**cec-7, C.Elegans Chromodomain protein, Caenorhabditis elegans**

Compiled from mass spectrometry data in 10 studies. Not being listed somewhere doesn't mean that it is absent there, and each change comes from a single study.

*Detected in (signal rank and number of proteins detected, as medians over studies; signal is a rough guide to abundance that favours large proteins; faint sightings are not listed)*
- young adult; rank 1400 of 5400 (1 study)
- whole organism; rank 2100 of 4500 (3 studies, 2000 to 3300)
- whole animal; rank 2300 of 5000 (3 studies, 1900 to 2800)
- whole body; rank 2600 of 5100 (3 studies, 1700 to 2800)

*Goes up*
- day 5 vs day 1 of adulthood, wild type, in whole adult C. elegans worms: 2× (n=4)
- day 15 vs day 1 of adulthood, wild type, in whole adult C. elegans worms: 1.7× (n=4)
- cisplatin (300 ug/ml, 6 h) vs untreated, in 1-day-old adult Caenorhabditis elegans wild-type worms: 1.6× (n=4)